## TOMM22-FLAG pull-down versus empty-vector control from mitochondria of human HEK293T cells

Mitochondria were isolated from human HEK293T cells expressing FLAG-tagged TOMM22 or carrying an empty vector. They were gently solubilized with digitonin, and the tagged protein was captured on anti-FLAG beads and eluted with FLAG peptide. TOMM22 is a central receptor subunit of the TOM complex, the main entry gate for nuclear-encoded proteins into mitochondria, so its partners should include the translocase itself and factors that work alongside it.

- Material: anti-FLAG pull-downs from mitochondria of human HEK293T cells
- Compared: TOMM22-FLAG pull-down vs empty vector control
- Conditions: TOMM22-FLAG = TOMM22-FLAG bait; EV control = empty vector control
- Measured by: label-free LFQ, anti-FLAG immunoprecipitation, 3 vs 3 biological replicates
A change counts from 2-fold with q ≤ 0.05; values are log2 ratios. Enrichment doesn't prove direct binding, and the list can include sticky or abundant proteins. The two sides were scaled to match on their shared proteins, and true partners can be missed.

Of 623 proteins tested, 37 were enriched.

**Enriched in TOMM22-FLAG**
TOMM20 (Mitochondrial import receptor subunit TOM20 homolog): +10.9; TOMM5 (Mitochondrial import receptor subunit TOM5 homolog): +9.6; TOMM40 (Mitochondrial import receptor subunit TOM40 homolog): +8.3; TOMM22 (Mitochondrial import receptor subunit TOM22 homolog): +8.1; TRABD (TraB domain-containing protein): +5.7; FKBP8 (Peptidyl-prolyl cis-trans isomerase FKBP8): +5.3; GDAP1 (Ganglioside-induced differentiation-associated protein 1): +5.0; RHOT1 (Mitochondrial Rho GTPase 1): +4.1; MGST3 (Glutathione S-transferase 3, mitochondrial): +4.1.
DNAJC11 (DnaJ homolog subfamily C member 11): +3.8; HSPA1A/HSPA1B (Heat shock 70 kDa protein 1A): +3.8; TMEM11 (Transmembrane protein 11, mitochondrial): +3.7; SCCPDH (Saccharopine dehydrogenase-like oxidoreductase): +3.6; MTCH1 (Mitochondrial carrier homolog 1): +3.2; MTX2 (Metaxin-2): +3.1; SAMM50 (Sorting and assembly machinery component 50 homolog): +3.1; APOOL (MICOS complex subunit MIC27): +3.1; CYB5R1 (NADH-cytochrome b5 reductase 1): +2.9.
ATAD1 (Outer mitochondrial transmembrane helix translocase): +2.9; TMEM33 (Transmembrane protein 33): +2.7; HSPA8 (Heat shock cognate 71 kDa protein): +2.5; IMMT (MICOS complex subunit MIC60): +2.5; EXD2 (Exonuclease 3'-5' domain-containing protein 2): +2.3; CHCHD3 (MICOS complex subunit MIC19): +2.2; MTX1 (Metaxin-1): +2.2; HSDL1 (Inactive hydroxysteroid dehydrogenase-like protein 1): +2.1; ATAD3A (ATPase family AAA domain-containing protein 3A): +2.0.
TOMM70 (Mitochondrial import receptor subunit TOM70): +1.8; MICOS13 (MICOS complex subunit MIC13): +1.8; YME1L1 (ATP-dependent zinc metalloprotease YME1L1): +1.7; TUBB/TUBB2B/TUBB2A/… (Tubulin beta chain): +1.4.

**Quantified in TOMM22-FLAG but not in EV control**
TOMM7 (Mitochondrial import receptor subunit TOM7 homolog): 3/3 replicates; MTX3 (Metaxin-3): 3/3 replicates; PLGRKT (Plasminogen receptor (KT)): 3/3 replicates; GNAS (Guanine nucleotide-binding protein G(s) subunit alpha isoforms short): 3/3 replicates; SARM1 (NAD(+) hydrolase SARM1): 3/3 replicates; GPAM (Glycerol-3-phosphate acyltransferase 1, mitochondrial): 3/3 replicates.

The core TOM subunits are strongly enriched: TOMM40 (the channel), the receptor TOMM20 and the small subunits TOMM5 and TOMM7, along with the bait itself. Many co-purifying proteins belong to the outer-membrane sorting and assembly machinery (SAMM50 and the metaxins MTX1–3) or to the MICOS complex (IMMT, CHCHD3, APOOL), consistent with contact sites that bridge the outer and inner membranes. The bait was expressed from a vector, and co-purification after mild detergent solubilization does not by itself show direct binding.